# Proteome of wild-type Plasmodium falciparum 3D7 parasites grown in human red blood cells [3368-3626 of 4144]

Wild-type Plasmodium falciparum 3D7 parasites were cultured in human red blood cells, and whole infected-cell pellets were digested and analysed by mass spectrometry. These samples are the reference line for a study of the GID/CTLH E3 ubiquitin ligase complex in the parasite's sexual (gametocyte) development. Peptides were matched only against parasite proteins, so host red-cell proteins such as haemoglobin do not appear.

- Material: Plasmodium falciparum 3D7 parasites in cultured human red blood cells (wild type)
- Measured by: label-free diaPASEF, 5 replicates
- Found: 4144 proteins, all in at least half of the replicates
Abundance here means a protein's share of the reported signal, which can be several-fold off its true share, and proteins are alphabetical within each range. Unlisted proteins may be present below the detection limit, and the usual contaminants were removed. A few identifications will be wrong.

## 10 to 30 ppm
gene name	description
CERLI2	Rhoptry surface protein CERLI2
coxIII	Cytochrome c oxidase subunit 3
IscA2	Iron-sulfur assembly protein IscA2
K2	Potassium channel K2
PF3D7_0101600	Rifin
PF3D7_0105500	Uncharacterized protein
PF3D7_0108100	Uncharacterized protein
PF3D7_0110200	Sulfhydryl oxidase
PF3D7_0202600.1	Nucleic acid binding protein, putative
PF3D7_0203100	Protein kinase, putative
PF3D7_0203300	ERCC1 nucleotide excision repair protein, putative
PF3D7_0204300	Uncharacterized protein
PF3D7_0205300	Uncharacterized protein
PF3D7_0212200	Ribosomal protein L12, mitochondrial, putative
PF3D7_0212700	SRR1-like protein
PF3D7_0212800	Multidrug efflux pump, putative
PF3D7_0213400	Protein kinase 7
PF3D7_0214300	Uncharacterized protein
PF3D7_0216500	WD repeat-containing protein
PF3D7_0219900	Uncharacterized protein
PF3D7_0220300	Uncharacterized protein
PF3D7_0221200	Uncharacterized protein
PF3D7_0304000	Inner membrane complex protein 1a, putative
PF3D7_0312900	Uncharacterized protein
PF3D7_0315300	Uncharacterized protein
PF3D7_0315500	Mitochondrial ribosomal protein L29/L47, putative
PF3D7_0316000	Microneme associated antigen
PF3D7_0316200	Uncharacterized protein
PF3D7_0318600	Cleavage and polyadenylation specificity factor, putative
PF3D7_0320600	Uncharacterized protein
PF3D7_0323000	Translation machinery-associated protein 7, putative
PF3D7_0404200	Uncharacterized protein
PF3D7_0405300	Liver specific protein 2, putative
PF3D7_0406800	Ribosomal protein L25, putative
PF3D7_0409200	DDB1- and CUL4-associated factor 13
PF3D7_0409900	Actin-like protein, putative
PF3D7_0410000	Erythrocyte vesicle protein 1
PF3D7_0411800	Uncharacterized protein
PF3D7_0414200.1	Calmodulin-like protein
PF3D7_0415200	Uncharacterized protein
PF3D7_0416900	Uncharacterized protein
PF3D7_0418000	Uncharacterized protein
PF3D7_0421700	Uncharacterized protein
PF3D7_0506700	GTPase-activating protein, putative
PF3D7_0509200	Leucine-rich repeat protein
PF3D7_0511600	Apical rhoptry neck protein
PF3D7_0512500	Uncharacterized protein
PF3D7_0514000	Tubulin--tyrosine ligase-like protein 9
PF3D7_0515900	NLI interacting factor-like phosphatase, putative
PF3D7_0520800	Uncharacterized protein
PF3D7_0523600	GINS subunit domain-containing protein
PF3D7_0524100	Uncharacterized protein
PF3D7_0524900	tRNA 4-demethylwyosine synthase (AdoMet-dependent)
PF3D7_0601600	Tetratricopeptide repeat protein, putative
PF3D7_0602500	Geranylgeranyl transferase type-2 subunit beta
PF3D7_0602800	JmjC domain-containing protein, putative
PF3D7_0606300	Uncharacterized protein
PF3D7_0607900	Uncharacterized protein
PF3D7_0612600	Cytoplasmic tRNA 2-thiolation protein 1
PF3D7_0614100	Uncharacterized protein
PF3D7_0614600	Uncharacterized protein
PF3D7_0617400	Erythrocyte membrane protein 1, PfEMP1
PF3D7_0622300	Vacuolar transporter chaperone, putative
PF3D7_0627000	Uncharacterized protein
PF3D7_0629000	Glucosamine 6-phosphate N-acetyltransferase
PF3D7_0629900	Sec14-like cytosolic factor or phosphatidylinositol/phosphatidylcholine transfer protein, putative
PF3D7_0632400	Rifin
PF3D7_0702200	Lysophospholipase, putative
PF3D7_0704900	Peptide chain release factor 2
PF3D7_0710000	Uncharacterized protein
PF3D7_0716200	PDCD2 domain-containing protein, putative
PF3D7_0717100	Macro domain-containing protein
PF3D7_0717200	Uncharacterized protein
PF3D7_0718000	Dynein heavy chain, putative
PF3D7_0719800	Uncharacterized protein
PF3D7_0722800	Uncharacterized protein
PF3D7_0723200	DUF8019 domain-containing protein
PF3D7_0723300	Uncharacterized protein
PF3D7_0724800	Kelch domain-containing protein, putative
PF3D7_0728300	Uncharacterized protein
PF3D7_0730500	Uncharacterized protein
PF3D7_0801300	von Willebrand factor A domain-related protein
PF3D7_0802100	AP2 domain transcription factor, putative
PF3D7_0802500	Inositol 5-phosphatase, putative
PF3D7_0804400	Methionine aminopeptidase 1c, putative
PF3D7_0805900	Protein FRA10AC1
PF3D7_0815900	Dihydrolipoyl dehydrogenase, apicoplast
PF3D7_0816300	Generative cell specific-1/HAP2 domain-containing protein
PF3D7_0819800	TPR_REGION domain-containing protein
PF3D7_0820800	Uncharacterized protein
PF3D7_0821500	Ribosomal RNA small subunit methyltransferase NEP1, putative
PF3D7_0823000	Serine/threonine protein kinase VPS15, putative
PF3D7_0902500	Serine/threonine protein kinase, FIKK family
PF3D7_0903300	Uncharacterized protein
PF3D7_0906600	Zinc finger protein, putative
PF3D7_0908500	CLU central domain-containing protein
PF3D7_0908700	tRNA pseudouridine synthase
PF3D7_0909500	Subpellicular microtubule protein 1, putative
PF3D7_0910200	Uncharacterized protein
PF3D7_0913700	Uncharacterized protein
PF3D7_0914800	GINS complex subunit Psf3, putative
PF3D7_0915600	Uncharacterized protein
PF3D7_0920400	Uncharacterized protein
PF3D7_0925000	Uncharacterized protein
PF3D7_0925100	Uncharacterized protein
PF3D7_0927400	Uncharacterized protein
PF3D7_0927700	Serine/threonine-protein phosphatase
PF3D7_0928800	Serine/threonine protein kinase, putative
PF3D7_0929100	Uncharacterized protein
PF3D7_0932900	Uncharacterized protein
PF3D7_0936400	Ring-exported protein 4
PF3D7_1001400	Exported lipase 1
PF3D7_1006500	Uncharacterized protein
PF3D7_1008000	Histone deacetylase 2
PF3D7_1008500	Protein GPR89, putative
PF3D7_1009300	AMP-binding domain-containing protein
PF3D7_1009500	Metalloprotease, putative
PF3D7_1009900	Heptatricopeptide repeat-containing protein, putative
PF3D7_1010400	MORN repeat protein, putative
PF3D7_1014200	Male gamete fusion factor HAP2, putative
PF3D7_1016000	Uncharacterized protein
PF3D7_1017600	ING domain-containing protein
PF3D7_1019100	Uncharacterized protein
PF3D7_1019500.1	Uncharacterized protein
PF3D7_1020000	RNA-binding protein 34, putative
PF3D7_1021800	Schizont egress antigen-1
PF3D7_1023300	Uncharacterized protein
PF3D7_1023400	HORMA domain protein, putative
PF3D7_1024000	JAB1/MPN/MOV34 metalloenzyme domain-containing protein
PF3D7_1024200	RNA-binding protein, putative
PF3D7_1025500	Dynein_C domain-containing protein
PF3D7_1026600	Uncharacterized protein
PF3D7_1029800	Heptatricopeptide repeat and RAP domain-containing protein, putative
PF3D7_1030200	Claudin-like apicomplexan microneme protein, putative
PF3D7_1031400.1	OTU-like cysteine protease
PF3D7_1035000	U2 snRNA/tRNA pseudouridine synthase, putative
PF3D7_1035500	Merozoite surface protein 6
PF3D7_1038800	RESA-like protein with PHIST and DnaJ domains
PF3D7_1039000	Serine/threonine protein kinase, FIKK family
PF3D7_1102700	Early transcribed membrane protein 11.1
PF3D7_1109400	Essential nuclear protein 1, putative
PF3D7_1113500	GTP-binding protein, putative
PF3D7_1114400	RAP protein, putative
PF3D7_1117400	Uncharacterized protein
PF3D7_1118900	Uncharacterized protein
PF3D7_1120900	Heat shock factor-binding protein 1
PF3D7_1121200	Uncharacterized protein
PF3D7_1126600	Steryl ester hydrolase, putative
PF3D7_1127400	Uncharacterized protein
PF3D7_1132500	Amino acid transporter, putative
PF3D7_1136700.1	Uncharacterized protein
PF3D7_1137900	Uncharacterized protein
PF3D7_1140300	P-loop containing nucleoside triphosphate hydrolase, putative
PF3D7_1142900	Uncharacterized protein
PF3D7_1143200	DnaJ protein, putative
PF3D7_1146200	Uncharacterized protein
PF3D7_1200500	Rifin
PF3D7_1204000	Uncharacterized protein
PF3D7_1204500	Uncharacterized protein
PF3D7_1204600	Cytidine deaminase, putative
PF3D7_1204700	Uncharacterized protein
PF3D7_1210700	Uncharacterized protein
PF3D7_1214200	Histone-lysine N-methyltransferase, putative
PF3D7_1215200	Peptidyl-prolyl cis-trans isomerase
PF3D7_1220300	Cell cycle associated protein, putative
PF3D7_1223500	Uncharacterized protein
PF3D7_1225900	Uncharacterized protein
PF3D7_1226000	Uncharacterized protein
PF3D7_1228300	NIMA related kinase 1
PF3D7_1229600	SAP domain-containing protein
PF3D7_1230100	Thioredoxin-like associated protein 1, putative
PF3D7_1230300	Subpellicular microtubule protein 2, putative
PF3D7_1232400	CWC16 domain-containing protein, putative
PF3D7_1232600	Uncharacterized protein
PF3D7_1237300	Leucine-rich repeat protein
PF3D7_1238000	COPI associated protein, putative
PF3D7_1238900	Protein kinase 2
PF3D7_1239500	DNA topoisomerase 2
PF3D7_1242100	Uncharacterized protein
PF3D7_1242900	Mitochondrial import inner membrane translocase subunit TIM13, putative
PF3D7_1245400	50S ribosomal protein L3, mitochondrial, putative
PF3D7_1246000	Uncharacterized protein
PF3D7_1247200	STEEP1 domain-containing protein
PF3D7_1247800	Cathepsin J
PF3D7_1248800	Uncharacterized protein
PF3D7_1249400	Uncharacterized protein
PF3D7_1302900	Uncharacterized protein
PF3D7_1307400	Uncharacterized protein
PF3D7_1309800	Myb-like domain-containing protein
PF3D7_1310200	Uncharacterized protein
PF3D7_1312400	Translation initiation factor IF-2, putative
PF3D7_1314300	MACRO domain-containing protein, putative
PF3D7_1315700	tRNA (adenine(58)-N(1))-methyltransferase
PF3D7_1316200	ADP-ribosylation factor, putative
PF3D7_1318600	Thioredoxin domain-containing protein
PF3D7_1319200	Uncharacterized protein
PF3D7_1321800	Vesicle transport protein
PF3D7_1322300	BRCT domain-containing protein
PF3D7_1327400	Uncharacterized protein
PF3D7_1329600	Uncharacterized protein
PF3D7_1338600	Uncharacterized protein
PF3D7_1339000	Uncharacterized protein
PF3D7_1340000	Secreted ookinete protein, putative
PF3D7_1347000	WD repeat-containing protein 92, putative
PF3D7_1348200	Pre-mRNA-splicing factor SLU7
PF3D7_1350600	Uncharacterized protein
PF3D7_1350700	N6-adenine-specific methylase, putative
PF3D7_1356800	Serine/threonine protein kinase, putative
PF3D7_1358300	Rhomboid protease ROM7, putative
PF3D7_1359800	ADP-ribosylation factor, putative
PF3D7_1362800	Uncharacterized protein
PF3D7_1363300	50S ribosomal protein L9, mitochondrial, putative
PF3D7_1363600	Uncharacterized protein
PF3D7_1365600	DNA topoisomerase 6 subunit B, putative
PF3D7_1366700	Uncharacterized protein
PF3D7_1367300	Uncharacterized protein
PF3D7_1373100	Rifin
PF3D7_1403000	Uncharacterized protein
PF3D7_1404700	Cysteine-rich small secreted protein CSS, putative
PF3D7_1413400	30S ribosomal protein S9, putative
PF3D7_1415800	rRNA adenine N(6)-methyltransferase
PF3D7_1417300	Cysteine protease ATG4, putative
PF3D7_1419100	ATP-dependent rRNA helicase SPB4, putative
PF3D7_1419500	Uncharacterized protein
PF3D7_1419600	Uncharacterized protein
PF3D7_1421300	Uncharacterized protein
PF3D7_1423500	Uncharacterized protein
PF3D7_1425800	Uncharacterized protein
PF3D7_1429400	rRNA (Adenosine-2'-O-)-methyltransferase, putative
PF3D7_1429900	ADP-dependent DNA helicase RecQ
PF3D7_1430400	Autophagy protein 5
PF3D7_1431000	Mitochondrial ribosomal protein L17-2, putative
PF3D7_1431500	Mitogen-activated protein kinase
PF3D7_1432300	Importin N-terminal domain-containing protein
PF3D7_1434400	Uncharacterized protein
PF3D7_1439500	Oocyst rupture protein 2, putative
PF3D7_1443500	Poly(A)-specific ribonuclease PARN, putative
PF3D7_1445300	Mitochondrial ribosomal protein S29, putative
PF3D7_1446300	Uncharacterized protein
PF3D7_1448100	Uncharacterized protein
PF3D7_1451300	E3 SUMO-protein ligase NSE2, putative
PF3D7_1455400	Hemolysin III
PF3D7_1457400	Uncharacterized protein
PF3D7_1457700	Large ribosomal subunit nuclear export factor, putative
PF3D7_1459200	WD repeat-containing protein, putative
PF3D7_1460200	Uncharacterized protein
PF3D7_1461200	U3 small nucleolar ribonucleoprotein protein IMP3, putative
PF3D7_1468400	Zinc finger protein, putative
PF3D7_1469900	Protein MGET
PF3D7_1470400	Mitochondrial pyruvate carrier
PF3D7_1470600	RAP protein, putative
PF3D7_1472100	Protein YIPF
PF3D7_1475000	Mediator of RNA polymerase II transcription subunit 31
PF3D7_1475200	HA2 domain-containing protein
PF3D7_1478600	EMP1-trafficking protein
PF3D7_1479700	Rifin
PFC0225c	Elongation factor Ts, mitochondrial
pTKL	Inactive protein tyrosine kinase pTKL
RIPR	Rh5-interacting protein